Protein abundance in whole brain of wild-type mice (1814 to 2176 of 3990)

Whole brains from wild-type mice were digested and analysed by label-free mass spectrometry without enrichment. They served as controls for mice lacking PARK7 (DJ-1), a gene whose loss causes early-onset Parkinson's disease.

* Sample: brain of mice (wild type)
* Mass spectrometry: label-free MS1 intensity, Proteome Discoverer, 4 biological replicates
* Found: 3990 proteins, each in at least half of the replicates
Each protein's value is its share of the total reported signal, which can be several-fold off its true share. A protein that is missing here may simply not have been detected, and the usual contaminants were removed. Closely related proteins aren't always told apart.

Retinol-binding protein 1 (Rbp1): 38 ppm; Clavesin-1 (Clvs1): 38 ppm; Guanine nucleotide-binding protein G(olf) subunit alpha (Gnal): 38 ppm; Calcium uptake protein 3, mitochondrial (Micu3): 38 ppm; Spermine synthase (Sms): 38 ppm; Ras suppressor protein 1 (Rsu1): 38 ppm; 55 kDa erythrocyte membrane protein (Mpp1): 38 ppm; PI-PLC X domain-containing protein 3 (Plcxd3): 38 ppm; Ras-specific guanine nucleotide-releasing factor 1 (Rasgrf1): 37 ppm; Vacuolar protein sorting-associated protein 37C (Vps37c): 37 ppm; Serine/threonine-protein kinase BRSK1 (Brsk1): 37 ppm; NAD-dependent malic enzyme, mitochondrial (Me2): 37 ppm; Small COPII coat GTPase SAR1B (Sar1b): 37 ppm; UMP-CMP kinase 2, mitochondrial (Cmpk2): 37 ppm; Exocyst complex component 4 (Exoc4): 37 ppm; Cell cycle and apoptosis regulator protein 2 (Ccar2): 37 ppm; MARCKS-related protein (Marcksl1): 37 ppm; Prefoldin subunit 6 (Pfdn6): 37 ppm; ADP-ribosylhydrolase ARH1 (Adprh): 37 ppm; Cytoglobin (Cygb): 37 ppm; Adipose-secreted signaling protein (Adissp): 37 ppm; Rho GTPase-activating protein 32 (Arhgap32): 37 ppm; Adenosine 5'-monophosphoramidase HINT2 (Hint2): 37 ppm.
Tectonin beta-propeller repeat-containing protein 1 (Tecpr1): 37 ppm; Glutathione peroxidase 1 (Gpx1): 37 ppm; Metaxin-2 (Mtx2): 37 ppm; Delta(3,5)-Delta(2,4)-dienoyl-CoA isomerase, mitochondrial (Ech1): 37 ppm; Neurolysin, mitochondrial (Nln): 36 ppm; Membrane-associated progesterone receptor component 2 (Pgrmc2): 36 ppm; Wolframin (Wfs1): 36 ppm; Thioredoxin-related transmembrane protein 4 (Tmx4): 36 ppm; Splicing factor 1 (Sf1): 36 ppm; Methionine aminopeptidase 2 (Metap2): 36 ppm; Large ribosomal subunit protein eL24 (Rpl24): 36 ppm; Cysteine desulfurase (Nfs1): 36 ppm; Thioredoxin-related transmembrane protein 2 (Tmx2): 36 ppm; Serine/threonine-protein kinase 24 (Stk24): 36 ppm; DnaJ homolog subfamily A member 3, mitochondrial (Dnaja3): 36 ppm; Transmembrane 9 superfamily member 4 (Tm9sf4): 36 ppm; Cholesterol 24-hydroxylase (Cyp46a1): 36 ppm; Transmembrane protein 163 (Tmem163): 36 ppm; COP9 signalosome complex subunit 8 (Cops8): 36 ppm; Proenkephalin-A (Penk): 36 ppm; Rho GTPase-activating protein 35 (Arhgap35): 36 ppm; Mitochondrial fission regulator 1-like (Mtfr1l): 36 ppm; GMP reductase 1 (Gmpr): 36 ppm.
CCA tRNA nucleotidyltransferase 1, mitochondrial (Trnt1): 36 ppm; Basement membrane-specific heparan sulfate proteoglycan core protein (Hspg2): 36 ppm; Mammalian ependymin-related protein 1 (Epdr1): 36 ppm; Vitamin D-binding protein (Gc): 36 ppm; Phospholemman (Fxyd1): 36 ppm; Nucleolar protein 58 (Nop58): 36 ppm; Synaptotagmin-12 (Syt12): 36 ppm; Coiled-coil domain-containing protein 43 (Ccdc43): 35 ppm; 5'-3' exonuclease PLD3 (Pld3): 35 ppm; Late secretory pathway protein AVL9 homolog (Avl9): 35 ppm; Ras-related protein Rap-2a (Rap2a): 35 ppm; Long-chain fatty acid transport protein 4 (Slc27a4): 35 ppm; Cdc42 effector protein 4 (Cdc42ep4): 35 ppm; Calmin (Clmn): 35 ppm; Thioredoxin, mitochondrial (Txn2): 35 ppm; KIF-binding protein (Kifbp): 35 ppm; Beta-hexosaminidase subunit beta (Hexb): 35 ppm; ATP synthase F(1) complex subunit epsilon, mitochondrial (Atp5f1e): 35 ppm; NADH dehydrogenase [ubiquinone] 1 alpha subcomplex subunit 7 (Ndufa7): 35 ppm; S-methyl-5'-thioadenosine phosphorylase (Mtap): 35 ppm; SRSF protein kinase 2 (Srpk2): 35 ppm; Tropomodulin-1 (Tmod1): 35 ppm; Ephrin type-A receptor 4 (Epha4): 35 ppm.
Serine/threonine-protein kinase TAO1 (Taok1): 35 ppm; Alpha-1-antitrypsin 1-1 (Serpina1a): 35 ppm; Sorting nexin-1 (Snx1): 34 ppm; Voltage-dependent calcium channel gamma-8 subunit (Cacng8): 34 ppm; Plexin-A1 (Plxna1): 34 ppm; PRA1 family protein 2 (Praf2): 34 ppm; Eukaryotic translation initiation factor 3 subunit I (Eif3i): 34 ppm; Ubiquinone biosynthesis protein COQ9, mitochondrial (Coq9): 34 ppm; Hydroxymethylglutaryl-CoA lyase, mitochondrial (Hmgcl): 34 ppm; Ras-related protein Rab-8B (Rab8b): 34 ppm; Cytoplasmic phosphatidylinositol transfer protein 1 (Pitpnc1): 34 ppm; Clustered mitochondria protein homolog (Cluh): 34 ppm; CREB-regulated transcription coactivator 1 (Crtc1): 34 ppm; Protein kinase C alpha type (Prkca): 34 ppm; Proline-rich transmembrane protein 3 (Prrt3): 34 ppm; Glutamine amidotransferase-like class 1 domain-containing protein 1 (Gatd1): 34 ppm; SUMO-activating enzyme subunit 1 (Sae1): 34 ppm; Cyclin-Y (Ccny): 34 ppm; Cation-dependent mannose-6-phosphate receptor (M6pr): 34 ppm; Four and a half LIM domains protein 1 (Fhl1): 34 ppm; Transferrin receptor protein 1 (Tfrc): 34 ppm; Glutamate--cysteine ligase catalytic subunit (Gclc): 34 ppm; Diacylglycerol kinase zeta (Dgkz): 34 ppm.
Tight junction protein 2 (Tjp2): 34 ppm; Kv channel-interacting protein 4 (Kcnip4): 34 ppm; Phosphatidylinositol transfer protein beta isoform (Pitpnb): 34 ppm; Ras-related protein M-Ras (Mras): 33 ppm; UPF0606 protein KIAA1549 (Kiaa1549): 33 ppm; Sorbin and SH3 domain-containing protein 1 (Sorbs1): 33 ppm; Islet cell autoantigen 1 (Ica1): 33 ppm; CUGBP Elav-like family member 2 (Celf2): 33 ppm; Diacylglycerol lipase-alpha (Dagla): 33 ppm; DNA repair nuclease/redox regulator APEX1 (Apex1): 33 ppm; DnaJ homolog subfamily B member 2 (Dnajb2): 33 ppm; Amyloid-beta A4 precursor protein-binding family A member 1 (Apba1): 33 ppm; Medium-chain specific acyl-CoA dehydrogenase, mitochondrial (Acadm): 33 ppm; Zinc finger RNA-binding protein (Zfr): 33 ppm; Phosphoinositide 3-kinase regulatory subunit 4 (Pik3r4): 33 ppm; Histone-binding protein RBBP7 (Rbbp7): 33 ppm; Very-long-chain enoyl-CoA reductase (Tecr): 33 ppm; Kalirin (Kalrn): 33 ppm; Persulfide dioxygenase ETHE1, mitochondrial (Ethe1): 33 ppm; 5'-AMP-activated protein kinase subunit gamma-1 (Prkag1): 33 ppm; Large ribosomal subunit protein eL20 (Rpl18a): 33 ppm; Receptor expression-enhancing protein 2 (Reep2): 33 ppm; Ubiquitin carboxyl-terminal hydrolase 15 (Usp15): 33 ppm.
ADP-ribosylation factor 6 (Arf6): 33 ppm; Transcription elongation factor A protein-like 5 (Tceal5): 33 ppm; Tricarboxylate transport protein, mitochondrial (Slc25a1): 33 ppm; Leucine-rich repeat LGI family member 3 (Lgi3): 33 ppm; Signal-induced proliferation-associated 1-like protein 1 (Sipa1l1): 33 ppm; Glutaredoxin-1 (Glrx): 33 ppm; RING finger protein 214 (Rnf214): 32 ppm; Glutathione hydrolase 7 (Ggt7): 32 ppm; Stalled ribosome sensor GCN1 (Gcn1): 32 ppm; Stromal membrane-associated protein 1 (Smap1): 32 ppm; OCIA domain-containing protein 1 (Ociad1): 32 ppm; m-AAA protease-interacting protein 1, mitochondrial (Maip1): 32 ppm; LRP chaperone MESD (Mesd): 32 ppm; Hemopexin (Hpx): 32 ppm; [Pyruvate dehydrogenase (acetyl-transferring)] kinase isozyme 2, mitochondrial (Pdk2): 32 ppm; Sodium channel regulatory subunit beta-2 (Scn2b): 32 ppm; Small nuclear ribonucleoprotein E (Snrpe): 32 ppm; PRA1 family protein 3 (Arl6ip5): 32 ppm; U1 small nuclear ribonucleoprotein A (Snrpa): 32 ppm; WD repeat and FYVE domain-containing protein 3 (Wdfy3): 32 ppm; Mitochondrial import receptor subunit TOM34 (Tomm34): 32 ppm; Protein lin-7 homolog B (Lin7b): 32 ppm; Protein CDV3 (Cdv3): 32 ppm.
Serine hydrolase RBBP9 (Rbbp9): 32 ppm; Ribosomal protein S6 kinase alpha-1 (Rps6ka1): 32 ppm; 3',5'-cyclic-AMP phosphodiesterase 4D (Pde4d): 32 ppm; Tumor protein p53-inducible protein 11 (Trp53i11): 32 ppm; Glutamate receptor 3 (Gria3): 32 ppm; Sec1 family domain-containing protein 1 (Scfd1): 32 ppm; Transportin-3 (Tnpo3): 32 ppm; Metaxin-1 (Mtx1): 32 ppm; Carbonic anhydrase 4 (Ca4): 32 ppm; Neuronal pentraxin-1 (Nptx1): 32 ppm; ATP synthase mitochondrial F1 complex assembly factor 1 (Atpaf1): 32 ppm; Monocarboxylate transporter 1 (Slc16a1): 32 ppm; Uncharacterized protein C1orf198 homolog (2310022B05Rik): 32 ppm; WASH complex subunit 2 (Washc2): 32 ppm; 26S proteasome non-ATPase regulatory subunit 8 (Psmd8): 32 ppm; Armadillo repeat-containing protein 6 (Armc6): 32 ppm; Importin subunit alpha-3 (Kpna4): 32 ppm; Chromobox protein homolog 5 (Cbx5): 31 ppm; Carnitine O-acetyltransferase (Crat): 31 ppm; Eukaryotic translation initiation factor 3 subunit E (Eif3e): 31 ppm; Vesicle transport through interaction with t-SNAREs homolog 1B (Vti1b): 31 ppm; Delta-1-pyrroline-5-carboxylate synthase (Aldh18a1): 31 ppm; Adenylate cyclase type 9 (Adcy9): 31 ppm.
Neuritin (Nrn1): 31 ppm; Sickle tail protein (Skt): 31 ppm; Engulfment and cell motility protein 2 (Elmo2): 31 ppm; Brefeldin A-inhibited guanine nucleotide-exchange protein 2 (Arfgef2): 31 ppm; Small ribosomal subunit protein eS10 (Rps10): 31 ppm; Enoyl-[acyl-carrier-protein] reductase, mitochondrial (Mecr): 31 ppm; Mitochondrial import receptor subunit TOM22 homolog (Tomm22): 31 ppm; Large ribosomal subunit protein uL24 (Rpl26): 31 ppm; Ciliary neurotrophic factor receptor subunit alpha (Cntfr): 31 ppm; Protein SEC13 homolog (Sec13): 31 ppm; Purine nucleoside phosphorylase (Pnp): 31 ppm; Adenylate cyclase type 5 (Adcy5): 31 ppm; Bis(5'-nucleosyl)-tetraphosphatase [asymmetrical] (Nudt2): 31 ppm; 1-acyl-sn-glycerol-3-phosphate acyltransferase gamma (Agpat3): 31 ppm; Synapse-associated protein 1 (Syap1): 31 ppm; DnaJ homolog subfamily A member 4 (Dnaja4): 31 ppm; F-box only protein 41 (Fbxo41): 31 ppm; OCIA domain-containing protein 2 (Ociad2): 31 ppm; Cysteine-rich protein 2 (Crip2): 31 ppm; FUN14 domain-containing protein 2 (Fundc2): 31 ppm; Fatty acid CoA ligase Acsl3 (Acsl3): 31 ppm; Protein phosphatase 1F (Ppm1f): 31 ppm; Junction plakoglobin (Jup): 31 ppm.
Inosine-5'-monophosphate dehydrogenase 2 (Impdh2): 31 ppm; Arf-GAP domain and FG repeat-containing protein 1 (Agfg1): 31 ppm; Aminoacyl tRNA synthase complex-interacting multifunctional protein 2 (Aimp2): 31 ppm; Guanine nucleotide-binding protein subunit beta-4 (Gnb4): 31 ppm; ELMO domain-containing protein 1 (Elmod1): 30 ppm; Lambda-crystallin homolog (Cryl1): 30 ppm; Calcium-dependent secretion activator 2 (Cadps2): 30 ppm; Saccharopine dehydrogenase-like oxidoreductase (Sccpdh): 30 ppm; Oxysterol-binding protein-related protein 8 (Osbpl8): 30 ppm; Acidic leucine-rich nuclear phosphoprotein 32 family member E (Anp32e): 30 ppm; Large ribosomal subunit protein eL32 (Rpl32): 30 ppm; Cleavage and polyadenylation specificity factor subunit 6 (Cpsf6): 30 ppm; Mitochondrial chaperone BCS1 (Bcs1l): 30 ppm; PALM2-AKAP2 fusion protein (Pakap): 30 ppm; Serine/threonine-protein phosphatase PGAM5, mitochondrial (Pgam5): 30 ppm; 182 kDa tankyrase-1-binding protein (Tnks1bp1): 30 ppm; Actin nucleation-promoting factor WASL (Wasl): 30 ppm; DnaJ homolog subfamily B member 1 (Dnajb1): 30 ppm; Cullin-4B (Cul4b): 30 ppm; Acylphosphatase-2 (Acyp2): 30 ppm; Disintegrin and metalloproteinase domain-containing protein 11 (Adam11): 30 ppm; Regulator of nonsense transcripts 1 (Upf1): 30 ppm; Dual specificity phosphatase 28 (Dusp28): 30 ppm.
Nischarin (Nisch): 30 ppm; Huntingtin-interacting protein 1 (Hip1): 30 ppm; Gamma-glutamylcyclotransferase (Ggct): 29 ppm; Annexin A3 (Anxa3): 29 ppm; Proline dehydrogenase 1, mitochondrial (Prodh): 29 ppm; Protein-arginine deiminase type-2 (Padi2): 29 ppm; Amyloid beta precursor like protein 2 (Aplp2): 29 ppm; Intracellular hyaluronan-binding protein 4 (Habp4): 29 ppm; Rho GTPase-activating protein 39 (Arhgap39): 29 ppm; Adapter Sh3bgrl (Sh3bgrl): 29 ppm; Protein FAM241B (Fam241b): 29 ppm; Delta-aminolevulinic acid dehydratase (Alad): 29 ppm; RNA-binding protein 39 (Rbm39): 29 ppm; Metabotropic glutamate receptor 5 (Grm5): 29 ppm; RNA-binding protein 8A (Rbm8a): 29 ppm; Ribosome-recycling factor, mitochondrial (Mrrf): 29 ppm; Splicing factor 3A subunit 1 (Sf3a1): 29 ppm; ATP-binding cassette sub-family D member 3 (Abcd3): 29 ppm; Alanyl-tRNA editing protein Aarsd1 (Aarsd1): 29 ppm; Presequence protease, mitochondrial (Pitrm1): 29 ppm; Serine/threonine-protein kinase MARK2 (Mark2): 29 ppm; [Pyruvate dehydrogenase [acetyl-transferring]]-phosphatase 1, mitochondrial (Pdp1): 29 ppm; Beta-adrenergic receptor kinase 1 (Grk2): 29 ppm.
Secretory carrier-associated membrane protein 3 (Scamp3): 29 ppm; Glycine cleavage system H protein, mitochondrial (Gcsh): 29 ppm; Protein kinase C delta type (Prkcd): 29 ppm; Large ribosomal subunit protein eL34 (Rpl34): 29 ppm; Density-regulated protein (Denr): 28 ppm; Serine/threonine-protein kinase OSR1 (Oxsr1): 28 ppm; Iron-sulfur clusters transporter ABCB7, mitochondrial (Abcb7): 28 ppm; N-alpha-acetyltransferase 15, NatA auxiliary subunit (Naa15): 28 ppm; Tetraspanin-7 (Tspan7): 28 ppm; Hydroxysteroid dehydrogenase-like protein 2 (Hsdl2): 28 ppm; Adenylate kinase isoenzyme 5 (Ak5): 28 ppm; Eukaryotic translation initiation factor 5B (Eif5b): 28 ppm; Coronin-7 (Coro7): 28 ppm; Rab-like protein 6 (Rabl6): 28 ppm; G-protein coupled receptor family C group 5 member B (Gprc5b): 28 ppm; Noelin (Olfm1): 28 ppm; Ubiquitin-like modifier-activating enzyme 6 (Uba6): 28 ppm; DnaJ homolog subfamily B member 4 (Dnajb4): 28 ppm; Raftlin-2 (Rftn2): 28 ppm; Synergin gamma (Synrg): 28 ppm; Heterogeneous nuclear ribonucleoprotein A/B (Hnrnpab): 28 ppm; E3 ubiquitin-protein ligase RNF14 (Rnf14): 28 ppm; U1 small nuclear ribonucleoprotein 70 kDa (Snrnp70): 28 ppm.
Nuclear distribution protein nudE-like 1 (Ndel1): 28 ppm; Potassium/sodium hyperpolarization-activated cyclic nucleotide-gated channel 1 (Hcn1): 28 ppm; NAD kinase 2, mitochondrial (Nadk2): 28 ppm; Regulator of G-protein signaling 8 (Rgs8): 28 ppm; Inverted formin-2 (Inf2): 28 ppm; Immunity-related GTPase family Q protein (Irgq): 28 ppm; DnaJ homolog subfamily C member 8 (Dnajc8): 28 ppm; Elongator complex protein 3 (Elp3): 28 ppm; Calpain-5 (Capn5): 28 ppm; SNW domain-containing protein 1 (Snw1): 28 ppm; Guanine nucleotide-binding protein G(i) subunit alpha-3 (Gnai3): 27 ppm; DNA topoisomerase 1 (Top1): 27 ppm; Integrin beta-1 (Itgb1): 27 ppm; Adhesion G protein-coupled receptor L3 (Adgrl3): 27 ppm; Guanine nucleotide-exchange factor SEC12 (Preb): 27 ppm; Dual specificity mitogen-activated protein kinase kinase 2 (Map2k2): 27 ppm; Formin-like protein 2 (Fmnl2): 27 ppm; Glycogen synthase kinase-3 alpha (Gsk3a): 27 ppm; ADP-ribosylation factor-like protein 1 (Arl1): 27 ppm; MAP6 domain-containing protein 1 (Map6d1): 27 ppm; Transmembrane emp24 domain-containing protein 9 (Tmed9): 27 ppm; Selenium-binding protein 2 (Selenbp2): 27 ppm; Migration and invasion enhancer 1 (Mien1): 27 ppm.
BTB/POZ domain-containing protein 8 (Btbd8): 27 ppm; Potassium voltage-gated channel subfamily A member 1 (Kcna1): 27 ppm; Focal adhesion kinase 1 (Ptk2): 27 ppm; Disks large-associated protein 2 (Dlgap2): 27 ppm; Metabotropic glutamate receptor 2 (Grm2): 27 ppm; Receptor-type tyrosine-protein phosphatase-like N (Ptprn): 27 ppm; GTP-binding protein 1 (Gtpbp1): 27 ppm; Serine/threonine-protein kinase SIK3 (Sik3): 27 ppm; Kinesin-like protein KIF3A (Kif3a): 27 ppm; Histone deacetylase 11 (Hdac11): 27 ppm; Ester hydrolase C11orf54 homolog (4931406C07Rik): 27 ppm; Voltage-dependent R-type calcium channel subunit alpha-1E (Cacna1e): 27 ppm; Protein PRRC2C (Prrc2c): 27 ppm; Small COPII coat GTPase SAR1A (Sar1a): 27 ppm; Serine/threonine-protein phosphatase 6 regulatory subunit 2 (Ppp6r2): 27 ppm; Intermembrane lipid transfer protein VPS13A (Vps13a): 27 ppm; Ubiquitin carboxyl-terminal hydrolase CYLD (Cyld): 27 ppm; Protein phosphatase 1G (Ppm1g): 27 ppm; Dolichyl-diphosphooligosaccharide--protein glycosyltransferase 48 kDa subunit (Ddost): 27 ppm; Importin-9 (Ipo9): 27 ppm; Ethylmalonyl-CoA decarboxylase (Echdc1): 27 ppm; Serine/threonine-protein kinase B-raf (Braf): 27 ppm; Maleylacetoacetate isomerase (Gstz1): 26 ppm.
Cannabinoid receptor 1 (Cnr1): 26 ppm; Protein adenylyltransferase SelO, mitochondrial (Selenoo): 26 ppm; Large ribosomal subunit protein eL42 (Rpl36a): 26 ppm; Hyccin 2 (Hycc2): 26 ppm; Seizure 6-like protein 2 (Sez6l2): 26 ppm; Chromodomain-helicase-DNA-binding protein 4 (Chd4): 26 ppm; Methylosome subunit pICln (Clns1a): 26 ppm; Thioredoxin domain-containing protein 17 (Txndc17): 26 ppm; Protein 4.1 (Epb41): 26 ppm; PDZ domain-containing protein GIPC1 (Gipc1): 26 ppm; Small ribosomal subunit protein uS12 (Rps23): 26 ppm; Large ribosomal subunit protein uL29 (Rpl35): 26 ppm; Guanylate kinase (Guk1): 26 ppm; Transmembrane 9 superfamily member 2 (Tm9sf2): 26 ppm; EARP and GARP complex-interacting protein 1 (Eipr1): 26 ppm; ADP-ribosylation factor-binding protein GGA3 (Gga3): 26 ppm; Ras-specific guanine nucleotide-releasing factor 2 (Rasgrf2): 26 ppm; 2-methoxy-6-polyprenyl-1,4-benzoquinol methylase, mitochondrial (Coq5): 26 ppm; Caveolae-associated protein 1 (Cavin1): 26 ppm; EH domain-containing protein 4 (Ehd4): 26 ppm; Protein arginine N-methyltransferase 5 (Prmt5): 26 ppm; Breakpoint cluster region protein (Bcr): 26 ppm; Phosphoacetylglucosamine mutase (Pgm3): 26 ppm.
Acyl-protein thioesterase 1 (Lypla1): 26 ppm; Large ribosomal subunit protein eL31 (Rpl31): 26 ppm; Putative RNA-binding protein Luc7-like 2 (Luc7l2): 25 ppm; Prostaglandin E synthase 2 (Ptges2): 25 ppm; Secretogranin-3 (Scg3): 25 ppm; Galectin-1 (Lgals1): 25 ppm; Platelet-activating factor acetylhydrolase IB subunit alpha1 (Pafah1b3): 25 ppm; Proteasome adapter and scaffold protein ECM29 (Ecpas): 25 ppm; Lysosomal alpha-glucosidase (Gaa): 25 ppm; Epidermal growth factor receptor substrate 15 (Eps15): 25 ppm; Sorbitol dehydrogenase (Sord): 25 ppm; RNA-binding protein Nova-1 (Nova1): 25 ppm; Histamine N-methyltransferase (Hnmt): 25 ppm; IQ motif and SEC7 domain-containing protein 3 (Iqsec3): 25 ppm; Lysosome membrane protein 2 (Scarb2): 25 ppm; Serine beta-lactamase-like protein LACTB, mitochondrial (Lactb): 25 ppm; Pyridoxine-5'-phosphate oxidase (Pnpo): 25 ppm; TSC22 domain family protein 1 (Tsc22d1): 25 ppm; GTPase-activating protein and VPS9 domain-containing protein 1 (Gapvd1): 25 ppm; Serine/threonine-protein kinase WNK2 (Wnk2): 25 ppm; Tubulin-specific chaperone D (Tbcd): 25 ppm; Thioredoxin domain-containing protein 5 (Txndc5): 25 ppm; Amyloid beta precursor like protein 1 (Aplp1): 25 ppm.
Ubiquitin carboxyl-terminal hydrolase isozyme L5 (Uchl5): 25 ppm; Exocyst complex component 2 (Exoc2): 25 ppm; Syntaxin-binding protein 3 (Stxbp3): 25 ppm; C-Jun-amino-terminal kinase-interacting protein 4 (Spag9): 25 ppm; AH receptor-interacting protein (Aip): 25 ppm; 26S proteasome non-ATPase regulatory subunit 9 (Psmd9): 25 ppm; Sorting nexin-4 (Snx4): 25 ppm; Brefeldin A-inhibited guanine nucleotide-exchange protein 3 (Arfgef3): 25 ppm; RWD domain-containing protein 1 (Rwdd1): 25 ppm; Phospholipase DDHD1 (Ddhd1): 25 ppm; Tubulin-specific chaperone A (Tbca): 25 ppm; Short/branched chain specific acyl-CoA dehydrogenase, mitochondrial (Acadsb): 25 ppm; ERI1 exoribonuclease 3 (Eri3): 25 ppm; Syntaxin-binding protein 6 (Stxbp6): 24 ppm; E3 SUMO-protein ligase RanBP2 (Ranbp2): 24 ppm; Serine/arginine-rich splicing factor 5 (Srsf5): 24 ppm; Elongation factor G, mitochondrial (Gfm1): 24 ppm; Ran-binding protein 3 (Ranbp3): 24 ppm.